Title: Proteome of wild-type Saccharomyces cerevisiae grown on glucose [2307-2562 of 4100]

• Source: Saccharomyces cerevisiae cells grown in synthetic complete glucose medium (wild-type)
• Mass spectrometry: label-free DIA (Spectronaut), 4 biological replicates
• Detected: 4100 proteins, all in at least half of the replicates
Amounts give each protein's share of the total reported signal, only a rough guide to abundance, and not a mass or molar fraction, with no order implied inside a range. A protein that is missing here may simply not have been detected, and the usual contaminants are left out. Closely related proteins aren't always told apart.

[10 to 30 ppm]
• AAD16 Putative aryl-alcohol dehydrogenase AAD16 [Q02895]
• ACF2 Glucan endo-1,3-beta-D-glucosidase 2 [Q12168]
• ADD37 Alpha1-proteinase inhibitor-degradation deficient protein 37 [Q03233]
• ADR1 Regulatory protein ADR1 [P07248]
• AIF1 Apoptosis-inducing factor 1 [P52923]
• AIM24 Altered inheritance of mitochondria protein 24, mitochondrial [P47127]
• AIM3 Altered inheritance of mitochondria protein 3 [P38266]
• AIM36 Altered inheritance of mitochondria protein 36, mitochondrial [Q03798]
• AIR1 Protein AIR1 [P40507]
• ALF1 Tubulin-specific chaperone B [P53904]
• ALT1 Alanine aminotransferase, mitochondrial [P52893]
• APC1 Anaphase-promoting complex subunit 1 [P53886]
• APD1 Actin patches distal protein 1 [P38281]
• APT2 Adenine phosphoribosyltransferase 2 [P36973]
• ARG3 Ornithine carbamoyltransferase [P05150]
• ARH1 Probable NADPH:adrenodoxin oxidoreductase, mitochondrial [P48360]
• ARL3 ADP-ribosylation factor-like protein 3 [Q02804]
• AST1 Protein AST1 [P35183]
• AST2 Protein AST2 [P39945]
• ATE1 Arginyl-tRNA--protein transferase 1 [P16639]
• ATG11 Autophagy-related protein 11 [Q12527]
• ATG33 Autophagy-related protein 33 [Q06485]
• ATG42 Vacuolar serine-type carboxypeptidase ATG42 [P38109]
• ATP12 Protein ATP12, mitochondrial [P22135]
• BMT6 25S rRNA (uridine(2843)-N(3))-methyltransferase [Q12291]
• BOI2 BEM1-interacting protein 2 [P39969]
• BUD32 EKC/KEOPS complex subunit BUD32 [P53323]
• CBK1 Serine/threonine-protein kinase CBK1 [P53894]
• CGI121 EKC/KEOPS complex subunit CGI121 [Q03705]
• CHS1 Chitin synthase 1 [P08004]
• CHS3 Chitin synthase 3 [P29465]
• COT1 Vacuolar zinc transporter COT1 [P32798]
• COX12 Cytochrome c oxidase subunit 12, mitochondrial [Q01519]
• COX15 Heme A synthase COX15 [P40086]
• CPR7 Peptidyl-prolyl cis-trans isomerase CYP7 [P47103]
• CSM1 Monopolin complex subunit CSM1 [P25651]
• CSN12 Cop9 signalosome complex subunit 12 [P47130]
• CST26 2-acyl-1-lysophosphatidylinositol acyltransferase [P38226]
• CTT1 Catalase T [P06115]
• DIP5 Dicarboxylic amino acid permease [P53388]
• DOS2 Protein DOS2 [P54858]
• DPH6 Diphthine--ammonia ligase [Q12429]
• DPP1 Diacylglycerol pyrophosphate phosphatase 1 [Q05521]
• DRS2 Phospholipid-transporting ATPase DRS2 [P39524]
• DSL1 Protein transport protein DSL1 [P53847]
• ECM31 3-methyl-2-oxobutanoate hydroxymethyltransferase [P38122]
• EFM1 Protein-lysine N-methyltransferase EFM1 [P38732]
• EFM3 Protein-lysine N-methyltransferase EFM3 [P47163]
• EPT1 Choline/ethanolaminephosphotransferase 1 [P22140]
• ERJ5 ER-localized J domain-containing protein 5 [P43613]
• ERV1 Mitochondrial FAD-linked sulfhydryl oxidase ERV1 [P27882]
• EXG2 Glucan 1,3-beta-glucosidase 2 [P52911]
• EXO70 Exocyst complex component EXO70 [P19658]
• FBP26 Fructose-2,6-bisphosphatase [P32604]
• FIS1 Mitochondrial fission 1 protein [P40515]
• FMC1 ATP synthase assembly factor FMC1, mitochondrial [P40491]
• FMP25 Protein FMP25, mitochondrial [Q08023]
• FMP42 Protein FMP42 [Q04991]
• FOL3 Dihydrofolate synthetase [Q12676]
• FRE1 Ferric/cupric reductase transmembrane component 1 [P32791]
• FRE8 Probable ferric reductase transmembrane component 8 [Q12209]
• FSH2 Family of serine hydrolases 2 [Q05015]
• FUN26 Nucleoside transporter FUN26 [P31381]
• FUN30 ATP-dependent helicase FUN30 [P31380]
• FYV6 Protein FYV6 [P53913]
• GLC3 1,4-alpha-glucan-branching enzyme [P32775]
• GMH1 Protein GMH1 [P36125]
• GPI13 GPI ethanolamine phosphate transferase 3 [Q07830]
• GPN2 GPN-loop GTPase 2 [Q08726]
• GTR1 GTP-binding protein GTR1 [Q00582]
• GTR2 GTP-binding protein GTR2 [P53290]
• HBN1 Putative nitroreductase HBN1 [Q96VH4]
• HDA3 HDA1 complex subunit 3 [Q06623]
• HEL2 E3 ubiquitin-protein ligase HEL2 [Q05580]
• HEM14 Protoporphyrinogen oxidase [P40012]
• HER1 HMG2-induced ER-remodeling protein 1 [Q12276]
• HIF1 HAT1-interacting factor 1 [Q12373]
• HSF1 Heat shock transcription factor [P10961]
• HSU1 Homocysteine/cysteine synthase [Q12198]
• IAH1 Isoamyl acetate-hydrolyzing esterase [P41734]
• IES3 Ino eighty subunit 3 [Q12345]
• IMP2' Sugar utilization regulatory protein IMP2 [P32351]
• INP54 Phosphatidylinositol 4,5-bisphosphate 5-phosphatase INP54 [Q08227]
• IVY1 Protein IVY1 [Q04934]
• IWR1 RNA polymerase II nuclear localization protein IWR1 [Q07532]
• JSN1 Protein JSN1 [P47135]
• KAP122 Importin beta-like protein KAP122 [P32767]
• KEI1 Inositol phosphorylceramide synthase regulatory subunit KEI1 [Q06346]
• KEL2 Kelch repeat-containing protein 2 [P50090]
• KIN2 Serine/threonine-protein kinase KIN2 [P13186]
• KSP1 Serine/threonine-protein kinase KSP1 [P38691]
• LCD1 DNA damage checkpoint protein LCD1 [Q04377]
• LEM3 Phospholipid-transporting ATPase accessory subunit LEM3 [P42838]
• LIP5 Lipoyl synthase, mitochondrial [P32875]
• LOS1 Exportin-T [P33418]
• LSM3 LSM complex subunit LSM3 [P57743]
• LYS14 Lysine biosynthesis regulatory protein LYS14 [P40971]
• MAK16 Protein MAK16 [P10962]
• MAK3 N-alpha-acetyltransferase 30 [Q03503]
• MCM7 DNA replication licensing factor MCM7 [P38132]
• MDS3 Negative regulator of sporulation MDS3 [P53094]
• MED4 Mediator of RNA polymerase II transcription subunit 4 [Q12343]
• MEH1 Protein MEH1 [Q02205]
• MET3 Sulfate adenylyltransferase [P08536]
• MIC12 MICOS complex subunit MIC12 [P38341]
• MIC26 MICOS subunit MIC26 [P50087]
• MKS1 Negative regulator of RAS-cAMP pathway [P34072]
• MOT3 Transcriptional activator/repressor MOT3 [P54785]
• MPD1 Protein disulfide-isomerase MPD1 [Q12404]
• MRM1 rRNA methyltransferase 1, mitochondrial [P25270]
• MRPL11 Large ribosomal subunit protein uL10m [P36521]
• MRPL15 Large ribosomal subunit protein mL57 [P36523]
• MRPL35 Large ribosomal subunit protein mL38 [Q06678]
• MRPS12 Small ribosomal subunit protein uS12m [P53732]
• MRPS17 Small ribosomal subunit protein uS17m [Q03246]
• MRPS5 Small ribosomal subunit protein uS5m [P33759]
• MRPS8 Small ribosomal subunit protein uS8m [Q03799]
• MSB1 Morphogenesis-related protein MSB1 [P21339]
• MSD1 Aspartate--tRNA ligase, mitochondrial [P15179]
• MSN1 Protein MSN1 [P22148]
• MSP1 Outer mitochondrial transmembrane helix translocase [P28737]
• MST1 Threonine--tRNA ligase, mitochondrial [P07236]
• MTR10 mRNA transport regulator MTR10 [Q99189]
• NAS2 Probable 26S proteasome regulatory subunit p27 [P40555]
• NBP35 Cytosolic Fe-S cluster assembly factor NBP35 [P52920]
• NEO1 Phospholipid-transporting ATPase NEO1 [P40527]
• NGR1 Negative growth regulatory protein NGR1 [P32831]
• NMA2 Nicotinamide/nicotinic acid mononucleotide adenylyltransferase 2 [P53204]
• NMD2 Nonsense-mediated mRNA decay protein 2 [P38798]
• NNF1 Kinetochore-associated protein NNF1 [P47149]
• NPY1 NAD-capped RNA hydrolase NPY1 [P53164]
• NUP42 Nucleoporin NUP42 [P49686]
• OCH1 Initiation-specific alpha-1,6-mannosyltransferase [P31755]
• OXR1 Oxidation resistance protein 1 [Q08952]
• PAN3 PAN2-PAN3 deadenylation complex subunit PAN3 [P36102]
• PCT1 Choline-phosphate cytidylyltransferase [P13259]
• PEX22 Peroxisome assembly protein 22 [P39718]
• PHO5 Repressible acid phosphatase [P00635]
• PKC1 Protein kinase C-like 1 [P24583]
• POF1 Nicotinamide mononucleotide adenylyltransferase [P25576]
• POP2 Poly(A) ribonuclease POP2 [P39008]
• POS5 NADH kinase POS5, mitochondrial [Q06892]
• PPH22 Serine/threonine-protein phosphatase PP2A-2 catalytic subunit [P23595]
• PPM2 tRNA wybutosine-synthesizing protein 4 [Q08282]
• PRI2 DNA primase large subunit [P20457]
• PRP11 Pre-mRNA-splicing factor PRP11 [Q07350]
• PSD1 Phosphatidylserine decarboxylase proenzyme 1, mitochondrial [P39006]
• PSP1 Protein PSP1 [P50896]
• PSR1 Phosphatase PSR1 [Q07800]
• QDR2 Quinidine resistance protein 2 [P40474]
• RAD33 DNA repair protein RAD33 [Q04231]
• RGI1 Respiratory growth induced protein 1 [P40043]
• RHO4 GTP-binding protein RHO4 [Q00246]
• RIO1 Serine/threonine-protein kinase RIO1 [Q12196]
• RLF2 Chromatin assembly factor 1 subunit A [Q12495]
• RNH203 Ribonuclease H2 subunit C [Q12338]
• RPH1 DNA damage-responsive transcriptional repressor RPH1 [P39956]
• RPP1 Ribonuclease P/MRP protein subunit RPP1 [P38786]
• RRD1 Serine/threonine-protein phosphatase 2A activator 1 [P40454]
• RRF1 Ribosome-recycling factor, mitochondrial [P38771]
• RSC1 Chromatin structure-remodeling complex subunit RSC1 [P53236]
• SAP155 SIT4-associating protein SAP155 [P43612]
• SAP190 SIT4-associating protein SAP190 [P36123]
• SCO2 Protein SCO2, mitochondrial [P38072]
• SCY1 Protein kinase-like protein SCY1 [P53009]
• SDC1 COMPASS component SDC1 [Q03323]
• SDS3 Transcriptional regulatory protein SDS3 [P40505]
• SDT1 Suppressor of disruption of TFIIS [P53078]
• SEC15 Exocyst complex component SEC15 [P22224]
• SEC9 Protein transport protein SEC9 [P40357]
• SEN1 Helicase SEN1 [Q00416]
• SET2 Histone-lysine N-methyltransferase, H3 lysine-36 specific [P46995]
• SIL1 Nucleotide exchange factor SIL1 [Q08199]
• SIW14 Inositol diphosphatase SIW14 [P53965]
• SKM1 Serine/threonine-protein kinase SKM1 [Q12469]
• SLH1 RQC trigger complex helicase SLH1 [P53327]
• SLK19 Kinetochore protein SLK19 [Q08581]
• SLM1 Phosphatidylinositol 4,5-bisphosphate-binding protein SLM1 [P40485]
• SMB1 Small nuclear ribonucleoprotein-associated protein B [P40018]
• SMC1 Structural maintenance of chromosomes protein 1 [P32908]
• SMC4 Structural maintenance of chromosomes protein 4 [Q12267]
• SMD1 Small nuclear ribonucleoprotein Sm D1 [Q02260]
• SMM1 tRNA-dihydrouridine(20) synthase [NAD(P)+] [P53720]
• SNX4 Sorting nexin-4 [P47057]
• SPC110 Spindle pole body component 110 [P32380]
• SPC24 Kinetochore protein SPC24 [Q04477]
• SPT20 SAGA complex subunit SPT20 [P50875]
• SRC1 Inner nuclear membrane protein SRC1 [Q03707]
• SRO7 Lethal(2) giant larvae protein homolog SRO7 [Q12038]
• SRP102 Signal recognition particle receptor subunit beta [P36057]
• STE20 Serine/threonine-protein kinase STE20 [Q03497]
• STF2 ATPase-stabilizing factor 15 kDa protein [P16965]
• STU2 Protein STU2 [P46675]
• SUC2 Invertase 2 [P00724]
• SUR2 Sphingolipid C4-hydroxylase SUR2 [P38992]
• SWC4 SWR1-complex protein 4 [P53201]
• SWR1 Helicase SWR1 [Q05471]
• SYF1 Pre-mRNA-splicing factor SYF1 [Q04048]
• TAF2 Transcription initiation factor TFIID subunit 2 [P23255]
• TAP42 Type 2A phosphatase-associated protein 42 [Q04372]
• TBF1 Protein TBF1 [Q02457]
• TCD1 tRNA threonylcarbamoyladenosine dehydratase 1 [P38756]
• TDA1 Serine/threonine-protein kinase TDA1 [Q03533]
• TDA2 Topoisomerase I damage affected protein 2 [P40045]
• TFA2 Transcription initiation factor IIE subunit beta [P36145]
• TFB1 General transcription and DNA repair factor IIH subunit TFB1 [P32776]
• TFG2 Transcription initiation factor IIF subunit beta [P41896]
• THI80 Thiamine pyrophosphokinase [P35202]
• TIM17 Mitochondrial import inner membrane translocase subunit TIM17 [P39515]
• TIM54 Mitochondrial import inner membrane translocase subunit TIM54 [P47045]
• TKL2 Transketolase 2 [P33315]
• TMA23 Protein TMA23 [Q03525]
• TNA1 High-affinity nicotinic acid transporter [P53322]
• TOD6 Transcriptional regulatory protein TOD6 [P34219]
• TOR1 Serine/threonine-protein kinase TOR1 [P35169]
• TPK2 cAMP-dependent protein kinase type 2 [P06245]
• TRI1 Protein TRI1 [Q05024]
• TRM10 tRNA (guanine(9)-N1)-methyltransferase [Q12400]
• TRS130 Trafficking protein particle complex II-specific subunit 130 [Q03660]
• TSR3 18S rRNA aminocarboxypropyltransferase [Q12094]
• TTI1 TEL2-interacting protein 1 [P36097]
• TVP38 Golgi apparatus membrane protein TVP38 [P36164]
• TY2A-LR1 Transposon Ty2-LR1 Gag polyprotein [P0C2J4]
• UBX2 UBX domain-containing protein 2 [Q04228]
• UBX5 UBX domain-containing protein 5 [Q06682]
• UGA2 Succinate-semialdehyde dehydrogenase [NADP(+)] [P38067]
• URH1 Uridine nucleosidase [Q04179]
• UTP25 U3 small nucleolar RNA-associated protein 25 [P40498]
• VAM3 Syntaxin VAM3 [Q12241]
• VPS29 Vacuolar protein sorting-associated protein 29 [P38759]
• VPS9 Vacuolar protein sorting-associated protein 9 [P54787]
• VTA1 Vacuolar protein sorting-associated protein VTA1 [Q06263]
• WHI2 Growth regulation protein [P12611]
• YAP1802 Clathrin coat assembly protein AP180B [P53309]
• YBR242W 5'-deoxynucleotidase YBR242W [P38331]
• YBR287W Uncharacterized transporter YBR287W [P38355]
• YCH1 CDC25-like phosphatase YCH1 [P42937]
• YDR222W SVF1-like protein YDR222W [Q04925]
• YDR248C Probable gluconokinase [Q03786]
• YDR391C Uncharacterized protein YDR391C [Q04170]
• YGL041W-A Uncharacterized protein YGL041W-A, mitochondrial [P0C5N3]
• YGR210C Uncharacterized GTP-binding protein YGR210C [P42942]
• YGR250C Uncharacterized RNA-binding protein YGR250C [P53316]
• YGR283C Putative methyltransferase YGR283C [P53336]
• YKL091C CRAL-TRIO domain-containing protein YKL091C [P33324]
• YLR407W Uncharacterized protein YLR407W [Q06070]
• YMC1 Mitochondrial glycine transporter YMC1 [P32331]
• YML096W Asparagine synthetase domain-containing protein YML096W [Q04489]
• YMR124W Uncharacterized protein YMR124W [P39523]
• YMR295C Uncharacterized protein YMR295C [Q03559]
• YMR310C Putative methyltransferase YMR310C [Q04867]
• YNL144C Uncharacterized protein YNL144C [P53907]
• YOR097C Uncharacterized protein YOR097C [Q12274]
• YPL067C Uncharacterized protein YPL067C [Q02754]
• YUH1 Ubiquitin carboxyl-terminal hydrolase YUH1 [P35127]
• ZRT2 Zinc-regulated transporter 2 [Q12436]